## pvdE (Pyoverdine ABC export system, permease/ATP-binding protein) in Pseudomonas putida [Q88F82]

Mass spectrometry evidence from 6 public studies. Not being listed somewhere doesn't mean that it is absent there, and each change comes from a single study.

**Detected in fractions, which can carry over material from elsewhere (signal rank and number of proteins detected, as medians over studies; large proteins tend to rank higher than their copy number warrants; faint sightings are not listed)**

  cultured cells, membranes: rank 120 of 2400 (1 study)

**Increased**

  Pseudomonas putida KT2440 wild-type strain cultures; acetate vs glucose as carbon source: 3.5x (n=3)
  cells of engineered Pseudomonas putida KT2440 strains; evolved strain LSM1 vs parental strain JE3692, both in glucose minimal medium: 7.2x (n=4)
  cells of engineered Pseudomonas putida KT2440 strains; evolved strain LSM1 vs parental strain JE3692, both in high sugar mixture medium: 4x (n=4)
  Pseudomonas putida KT2440 engineered strain 2595; 24 h vs 8 h in tubes: quantified only in tube 24 h (n=3)
  rhamnolipid-producing Pseudomonas putida JAG1 (KT2440 derivative) cells grown in M9 mineral medium; acetate vs glucose as sole carbon source: quantified only in Acetate (n=5)
  genome-reduced Pseudomonas putida KT2440 SEM1.4 cells grown on acetate minimal medium; acetate-evolved clone vs parental strain, both grown in 100 mM acetate: 7.4x (n=4)
  genome-reduced Pseudomonas putida KT2440 SEM1.4 cells grown on acetate minimal medium; gacA E197K and fabB L77P double mutant vs parental strain, both grown in 100 mM acetate: 11x (n=4)

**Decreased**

  membrane-enriched fraction of cultured Pseudomonas putida BIRD-1 ΔaepXVW mutant cells; 2-aminoethylphosphonate as sole phosphorus source vs low phosphate: quantified only in low phosphate (n=3)